Proteome of human acute myeloid leukemia blasts from peripheral blood at first diagnosis [1-319 of 5750]

Leukemic cells were taken from the peripheral blood of patients with acute myeloid leukemia at first diagnosis, before any treatment, at a time when blasts made up most circulating white cells. The blasts were enriched by density-gradient separation and lysed whole. Each sample was spiked with a heavy-labelled super-SILAC reference mix, and only the light signal from the patient cells is used here.

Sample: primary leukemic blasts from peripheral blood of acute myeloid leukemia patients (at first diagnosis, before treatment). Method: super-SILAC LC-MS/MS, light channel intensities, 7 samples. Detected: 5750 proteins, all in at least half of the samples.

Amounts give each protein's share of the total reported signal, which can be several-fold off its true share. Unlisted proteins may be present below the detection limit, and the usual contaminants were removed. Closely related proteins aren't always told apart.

gene	protein name	abundance (%)
ACTG1	Actin, cytoplasmic 2	4
H4C1	Histone H4	3.7
H2AC20/H2AC18	Histone H2A type 2-C	3.1
H2BC9/H2BC18/H2BC13/…	Histone H2B type 1-H	2.6
VIM	Vimentin	1.6
MPO	Myeloperoxidase	1.4
GAPDH	Glyceraldehyde-3-phosphate dehydrogenase	1.3
ANXA1	Annexin A1	1.1
ENO1	Alpha-enolase	1
FLNA	Filamin-A	0.96
MYH9	Myosin-9	0.86
ATP5F1B	ATP synthase F(1) complex subunit beta, mitochondrial	0.75
CSE1L	Exportin-2	0.65
AHNAK	Neuroblast differentiation-associated protein AHNAK	0.62
ATP5F1A	ATP synthase F(1) complex subunit alpha, mitochondrial	0.57
EEF1A1/EEF1A1P5	Elongation factor 1-alpha 1	0.56
NCL	Nucleolin	0.56
HNRNPU	Heterogeneous nuclear ribonucleoprotein U	0.55
HSPD1	60 kDa heat shock protein, mitochondrial	0.54
H3C15	Histone H3.2	0.54
CFL1	Cofilin-1	0.52
TLN1	Talin-1	0.51
HNRNPK	Heterogeneous nuclear ribonucleoprotein K	0.51
HSPA8	Heat shock cognate 71 kDa protein	0.5
PPIA	Peptidyl-prolyl cis-trans isomerase A	0.49
PFN1	Profilin-1	0.48
TUBA1B	Tubulin alpha-1B chain	0.48
LMNB1	Lamin-B1	0.46
LCP1	Plastin-2	0.44
TUBB4B	Tubulin beta-4B chain	0.44
CAT	Catalase	0.43
HSP90AA1	Heat shock protein HSP 90-alpha	0.43
PRKDC	DNA-dependent protein kinase catalytic subunit	0.42
H1-2	Histone H1.2	0.4
YWHAZ	14-3-3 protein zeta/delta	0.38
CALR	Calreticulin	0.38
TPI1	Triosephosphate isomerase	0.37
H1-5	Histone H1.5	0.36
MDH2	Malate dehydrogenase, mitochondrial	0.35
HNRNPA2B1	Heterogeneous nuclear ribonucleoproteins A2/B1	0.35
TAGLN2	Transgelin-2	0.34
EEF2	Elongation factor 2	0.33
CLTC	Clathrin heavy chain 1	0.32
PKM	Pyruvate kinase PKM	0.3
MSN	Moesin	0.3
HSP90B1	Endoplasmin	0.29
XRCC5	X-ray repair cross-complementing protein 5	0.29
ACTN1	Alpha-actinin-1	0.29
ANXA2/ANXA2P2	Annexin A2	0.29
HSPA5	Endoplasmic reticulum chaperone BiP	0.28
PGK1	Phosphoglycerate kinase 1	0.28
MACROH2A1	Core histone macro-H2A.1	0.28
HNRNPD	Heterogeneous nuclear ribonucleoprotein D0	0.28
PDIA3	Protein disulfide-isomerase A3	0.27
HADHA	Trifunctional enzyme subunit alpha, mitochondrial	0.27
TUBB	Tubulin beta chain	0.26
LYZ	Lysozyme C	0.25
XRCC6	X-ray repair cross-complementing protein 6	0.25
HNRNPC	Heterogeneous nuclear ribonucleoproteins C1/C2	0.24
H2BC17/H2BC21/H2BC3/…	Histone H2B type 1-O	0.24
HNRNPM	Heterogeneous nuclear ribonucleoprotein M	0.23
HSPA1B/HSPA1A	Heat shock 70 kDa protein 1B	0.23
HNRNPH1	Heterogeneous nuclear ribonucleoprotein H	0.23
NPM1	Nucleophosmin	0.22
AK2	Adenylate kinase 2, mitochondrial	0.22
TALDO1	Transaldolase	0.22
CLIC1	Chloride intracellular channel protein 1	0.22
ARHGDIB	Rho GDP-dissociation inhibitor 2	0.21
IDH2	Isocitrate dehydrogenase [NADP], mitochondrial	0.21
PTBP1	Polypyrimidine tract-binding protein 1	0.21
HNRNPA1	Heterogeneous nuclear ribonucleoprotein A1	0.21
HSP90AB1	Heat shock protein HSP 90-beta	0.21
SERPINB1	Leukocyte elastase inhibitor	0.21
ANXA6	Annexin A6	0.21
SLC25A6	ADP/ATP translocase 3	0.2
CORO1A	Coronin-1A	0.2
DDX39B	Spliceosome RNA helicase DDX39B	0.2
TPM3	Tropomyosin alpha-3 chain	0.2
ALDOA	Fructose-bisphosphate aldolase A	0.2
DHX9	ATP-dependent RNA helicase A	0.2
GSTP1	Glutathione S-transferase P	0.19
TKT	Transketolase	0.19
TUFM	Elongation factor Tu, mitochondrial	0.19
LDHB	L-lactate dehydrogenase B chain	0.19
PARP1	Poly [ADP-ribose] polymerase 1	0.18
VCP	Transitional endoplasmic reticulum ATPase	0.18
CAP1	Adenylyl cyclase-associated protein 1	0.18
GSN	Gelsolin	0.18
LDHA	L-lactate dehydrogenase A chain	0.17
UBA1	Ubiquitin-like modifier-activating enzyme 1	0.17
GANAB	Neutral alpha-glucosidase AB	0.17
P4HB	Protein disulfide-isomerase	0.16
MYL6	Myosin light polypeptide 6	0.16
MATR3	Matrin-3	0.16
CTSD	Cathepsin D	0.15
ILF2	Interleukin enhancer-binding factor 2	0.15
RPN1	Dolichyl-diphosphooligosaccharide--protein glycosyltransferase subunit 1	0.15
THBS1	Thrombospondin-1	0.15
YWHAE	14-3-3 protein epsilon	0.15
DDX17	Probable ATP-dependent RNA helicase DDX17	0.14
CALM3/CALM2/CALM1	Calmodulin-3	0.14
ILF3	Interleukin enhancer-binding factor 3	0.14
HSPA9	Stress-70 protein, mitochondrial	0.14
LGALS1	Galectin-1	0.14
RACK1	Small ribosomal subunit protein RACK1	0.14
ACTR3	Actin-related protein 3	0.14
CANX	Calnexin	0.13
SFPQ	Splicing factor, proline- and glutamine-rich	0.13
LMNA	Prelamin-A/C	0.13
GLUD1/GLUD2	Glutamate dehydrogenase 1, mitochondrial	0.13
SLC25A3	Solute carrier family 25 member 3	0.13
RPSA	Small ribosomal subunit protein uS2	0.13
SYNCRIP	Heterogeneous nuclear ribonucleoprotein Q	0.13
RPLP1	Large ribosomal subunit protein P1	0.13
VDAC1	Non-selective voltage-gated ion channel VDAC1	0.13
PRPF8	Pre-mRNA-processing-splicing factor 8	0.13
PDIA6	Protein disulfide-isomerase A6	0.12
HBD	Hemoglobin subunit delta	0.12
FERMT3	Fermitin family homolog 3	0.12
PRDX6	Peroxiredoxin-6	0.12
NONO	Non-POU domain-containing octamer-binding protein	0.12
RPLP2	Large ribosomal subunit protein P2	0.12
RPLP0/RPLP0P6	Large ribosomal subunit protein uL10	0.12
VCL	Vinculin	0.12
ACTN4	Alpha-actinin-4	0.12
HMGB2	High mobility group protein B2	0.12
PRDX1	Peroxiredoxin-1	0.11
HNRNPA3	Heterogeneous nuclear ribonucleoprotein A3	0.11
S100A4	Protein S100-A4	0.11
PLEC	Plectin	0.11
TCP1	T-complex protein 1 subunit alpha	0.11
RPS3A	Small ribosomal subunit protein eS1	0.11
RPS3	Small ribosomal subunit protein uS3	0.11
RPN2	Dolichyl-diphosphooligosaccharide--protein glycosyltransferase subunit 2	0.11
HNRNPL	Heterogeneous nuclear ribonucleoprotein L	0.11
NUMA1	Nuclear mitotic apparatus protein 1	0.11
ANP32A	Acidic leucine-rich nuclear phosphoprotein 32 family member A	0.11
SNRNP200	U5 small nuclear ribonucleoprotein 200 kDa helicase	0.11
HADHB	Trifunctional enzyme subunit beta, mitochondrial	0.11
RPL3	Large ribosomal subunit protein uL3	0.11
PHB2	Prohibitin-2	0.1
LRPPRC	Leucine-rich PPR motif-containing protein, mitochondrial	0.1
HNRNPUL2	Heterogeneous nuclear ribonucleoprotein U-like protein 2	0.1
ESYT1	Extended synaptotagmin-1	0.1
ACADVL	Very long-chain specific acyl-CoA dehydrogenase, mitochondrial	0.1
ATP2A3	Sarcoplasmic/endoplasmic reticulum calcium ATPase 3	0.1
TRIM28	Transcription intermediary factor 1-beta	0.099
WDR1	WD repeat-containing protein 1	0.099
HNRNPR	Heterogeneous nuclear ribonucleoprotein R	0.097
HP1BP3	Heterochromatin protein 1-binding protein 3	0.097
PPIB	Peptidyl-prolyl cis-trans isomerase B	0.097
RPS27A	Ubiquitin-ribosomal protein eS31 fusion protein	0.097
ACO2	Aconitate hydratase, mitochondrial	0.096
CTSG	Cathepsin G	0.096
APEX1	DNA repair nuclease/redox regulator APEX1	0.096
CBX3	Chromobox protein homolog 3	0.095
GDI2	Rab GDP dissociation inhibitor beta	0.095
UQCRC1	Cytochrome b-c1 complex subunit 1, mitochondrial	0.094
RPS2	Small ribosomal subunit protein uS5	0.094
SF3B3	Splicing factor 3B subunit 3	0.094
MNDA	Myeloid cell nuclear differentiation antigen	0.094
ARF1	ADP-ribosylation factor 1	0.092
VDAC2	Non-selective voltage-gated ion channel VDAC2	0.092
ITGB2	Integrin beta-2	0.09
KPNB1	Importin subunit beta-1	0.089
ECH1	Delta(3,5)-Delta(2,4)-dienoyl-CoA isomerase, mitochondrial	0.089
ETFA	Electron transfer flavoprotein subunit alpha, mitochondrial	0.089
SND1	Staphylococcal nuclease domain-containing protein 1	0.088
RPS4X	Small ribosomal subunit protein eS4, X isoform	0.088
TUBB8	Tubulin beta-8 chain	0.088
SRSF1	Serine/arginine-rich splicing factor 1	0.087
DYNC1H1	Cytoplasmic dynein 1 heavy chain 1	0.087
EFTUD2	116 kDa U5 small nuclear ribonucleoprotein component	0.087
NOP56	Nucleolar protein 56	0.086
EEF1G	Elongation factor 1-gamma	0.086
PCBP1	Poly(rC)-binding protein 1	0.086
CCT2	T-complex protein 1 subunit beta	0.085
RBMX	RNA-binding motif protein, X chromosome	0.084
TOP2B	DNA topoisomerase 2-beta	0.084
RPL7	Large ribosomal subunit protein uL30	0.084
HNRNPA0	Heterogeneous nuclear ribonucleoprotein A0	0.084
PRDX3	Thioredoxin-dependent peroxide reductase, mitochondrial	0.084
RPS5	Small ribosomal subunit protein uS7	0.084
PHB1	Prohibitin 1	0.084
EIF4A1	Eukaryotic initiation factor 4A-I	0.084
YWHAG	14-3-3 protein gamma	0.083
PTMA	Prothymosin alpha	0.083
CCT5	T-complex protein 1 subunit epsilon	0.083
CCT6A	T-complex protein 1 subunit zeta	0.082
HSD17B10	3-hydroxyacyl-CoA dehydrogenase type-2	0.082
RPS8	Small ribosomal subunit protein eS8	0.082
CA2	Carbonic anhydrase 2	0.082
ATP5PD	ATP synthase peripheral stalk subunit d, mitochondrial	0.08
HNRNPAB	Heterogeneous nuclear ribonucleoprotein A/B	0.08
EIF5A/EIF5AL1	Eukaryotic translation initiation factor 5A-1	0.08
HNRNPF	Heterogeneous nuclear ribonucleoprotein F	0.079
CCT4	T-complex protein 1 subunit delta	0.078
ERH	Enhancer of rudimentary homolog	0.077
H2AZ2/H2AZ1	Histone H2A.V	0.077
PDIA4	Protein disulfide-isomerase A4	0.076
SF3B1	Splicing factor 3B subunit 1	0.076
SET	Protein SET	0.076
S100A11	Protein S100-A11	0.076
UGGT1	UDP-glucose:glycoprotein glucosyltransferase 1	0.075
RPS12	Small ribosomal subunit protein eS12	0.075
NNT	NAD(P) transhydrogenase, mitochondrial	0.074
SRSF3	Serine/arginine-rich splicing factor 3	0.074
EIF4A3	Eukaryotic initiation factor 4A-III	0.074
RPS17	Small ribosomal subunit protein eS17	0.073
S100A9	Protein S100-A9	0.072
GNAI2	Guanine nucleotide-binding protein G(i) subunit alpha-2	0.071
NOP58	Nucleolar protein 58	0.071
HSD17B4	Peroxisomal multifunctional enzyme type 2	0.071
HSPE1	10 kDa heat shock protein, mitochondrial	0.071
PARK7	Parkinson disease protein 7	0.071
PSME1	Proteasome activator complex subunit 1	0.071
RAN	GTP-binding nuclear protein Ran	0.071
RAB1A	Ras-related protein Rab-1A	0.071
MDH1	Malate dehydrogenase, cytoplasmic	0.071
PTPN6	Tyrosine-protein phosphatase non-receptor type 6	0.071
PGD	6-phosphogluconate dehydrogenase, decarboxylating	0.071
S100A8	Protein S100-A8	0.071
TPR	Nucleoprotein TPR	0.07
PRPF19	Pre-mRNA-processing factor 19	0.07
PRDX5	Peroxiredoxin-5, mitochondrial	0.07
B2M	Beta-2-microglobulin	0.069
U2AF2	Splicing factor U2AF 65 kDa subunit	0.069
COMT	Catechol O-methyltransferase	0.069
RPL7A	Large ribosomal subunit protein eL8	0.068
RPL4	Large ribosomal subunit protein uL4	0.068
RAP1B/RAP1BL	Ras-related protein Rap-1b	0.068
FUS	RNA-binding protein FUS	0.067
CPT1A	Carnitine O-palmitoyltransferase 1, liver isoform	0.067
NME2	Nucleoside diphosphate kinase B	0.067
CCT3	T-complex protein 1 subunit gamma	0.067
PPBP	Platelet basic protein	0.067
PRDX2	Peroxiredoxin-2	0.066
KHSRP	Far upstream element-binding protein 2	0.066
CA1	Carbonic anhydrase 1	0.066
PNP	Purine nucleoside phosphorylase	0.066
IQGAP1	Ras GTPase-activating-like protein IQGAP1	0.066
DLD	Dihydrolipoyl dehydrogenase, mitochondrial	0.066
RPS7	Small ribosomal subunit protein eS7	0.065
CAPZA1	F-actin-capping protein subunit alpha-1	0.065
IMMT	MICOS complex subunit MIC60	0.065
CAPG	Macrophage-capping protein	0.065
MT-CO2	Cytochrome c oxidase subunit 2	0.065
CCT8	T-complex protein 1 subunit theta	0.065
DDOST	Dolichyl-diphosphooligosaccharide--protein glycosyltransferase 48 kDa subunit	0.064
RCC2	Protein RCC2	0.064
STING1	Stimulator of interferon genes protein	0.064
SNRPD3	Small nuclear ribonucleoprotein Sm D3	0.064
CS	Citrate synthase, mitochondrial	0.064
ACAA2	3-ketoacyl-CoA thiolase, mitochondrial	0.063
RPL23	Large ribosomal subunit protein uL14	0.063
YWHAB	14-3-3 protein beta/alpha	0.063
SNRPD1	Small nuclear ribonucleoprotein Sm D1	0.063
STIP1	Stress-induced-phosphoprotein 1	0.063
RAB7A	Ras-related protein Rab-7a	0.063
LMNB2	Lamin-B2	0.063
ANXA5	Annexin A5	0.062
CCT7	T-complex protein 1 subunit eta	0.062
RNH1	Ribonuclease inhibitor	0.062
SEPTIN1	Septin-1	0.062
RPL10A	Large ribosomal subunit protein uL1	0.062
GSTK1	Glutathione S-transferase kappa 1	0.062
RPL5	Large ribosomal subunit protein uL18	0.062
HADH	Hydroxyacyl-coenzyme A dehydrogenase, mitochondrial	0.062
C1QBP	Complement component 1 Q subcomponent-binding protein, mitochondrial	0.061
PGAM1	Phosphoglycerate mutase 1	0.061
SSB	Lupus La protein	0.061
FBL	rRNA 2'-O-methyltransferase fibrillarin	0.061
VDAC3	Non-selective voltage-gated ion channel VDAC3	0.061
ECHS1	Enoyl-CoA hydratase, mitochondrial	0.06
GPI	Glucose-6-phosphate isomerase	0.06
PABPC1	Polyadenylate-binding protein 1	0.059
ANXA4	Annexin A4	0.059
ARPC1B	Actin-related protein 2/3 complex subunit 1B	0.059
DDX1	ATP-dependent RNA helicase DDX1	0.059
TPM4	Tropomyosin alpha-4 chain	0.059
EIF4A2	Eukaryotic initiation factor 4A-II	0.059
TMPO	Lamina-associated polypeptide 2, isoform alpha	0.058
EIF3A	Eukaryotic translation initiation factor 3 subunit A	0.058
DHX15	ATP-dependent RNA helicase DHX15	0.058
SMC1A	Structural maintenance of chromosomes protein 1A	0.057
XPO1	Exportin-1	0.057
NUP210	Nuclear pore membrane glycoprotein 210	0.057
CAPN1	Calpain-1 catalytic subunit	0.057
ERP29	Endoplasmic reticulum resident protein 29	0.056
COPA	Coatomer subunit alpha	0.056
RPS18	Small ribosomal subunit protein uS13	0.056
NDUFS1	NADH-ubiquinone oxidoreductase 75 kDa subunit, mitochondrial	0.055
RPS6	Small ribosomal subunit protein eS6	0.055
MYL12A/MYL12B	Myosin regulatory light chain 12A	0.055
GNB1	Guanine nucleotide-binding protein G(I)/G(S)/G(T) subunit beta-1	0.055
RPS13	Small ribosomal subunit protein uS15	0.055
CAPZB	F-actin-capping protein subunit beta	0.054
ARHGDIA	Rho GDP-dissociation inhibitor 1	0.054
SUPT16H	FACT complex subunit SPT16	0.054
CCAR2	Cell cycle and apoptosis regulator protein 2	0.054
ARPC2	Actin-related protein 2/3 complex subunit 2	0.053
HLA-A	HLA class I histocompatibility antigen, A alpha chain	0.053
HDGF	Hepatoma-derived growth factor	0.053
ACAT1	Acetyl-CoA acetyltransferase, mitochondrial	0.053
SPTBN1	Spectrin beta chain, non-erythrocytic 1	0.053
PLIN3	Perilipin-3	0.053
FH	Fumarate hydratase, mitochondrial	0.053
FUBP1	Far upstream element-binding protein 1	0.052
SF3B2	Splicing factor 3B subunit 2	0.052
EPRS1	Bifunctional glutamate/proline--tRNA ligase	0.052
RPL8	Large ribosomal subunit protein uL2	0.052
ANXA7	Annexin A7	0.051
HYOU1	Hypoxia up-regulated protein 1	0.051
RAB11B/RAB11A	Ras-related protein Rab-11B	0.051
SDHA	Succinate dehydrogenase [ubiquinone] flavoprotein subunit, mitochondrial	0.051
SNRPD2	Small nuclear ribonucleoprotein Sm D2	0.05
ACLY	ATP-citrate synthase	0.05
HNRNPUL1	Heterogeneous nuclear ribonucleoprotein U-like protein 1	0.05
RPS9	Small ribosomal subunit protein uS4	0.05

Histones, actin, vimentin and glycolytic enzymes lead the list, as expected for whole leukocyte lysates. Myeloperoxidase, a granule enzyme typical of myeloid blasts, ranks high, alongside leukocyte-specific plastin-2 and the antioxidant enzyme catalase. Density-gradient preparations are highly but not completely pure, so some signal may come from residual normal blood cells.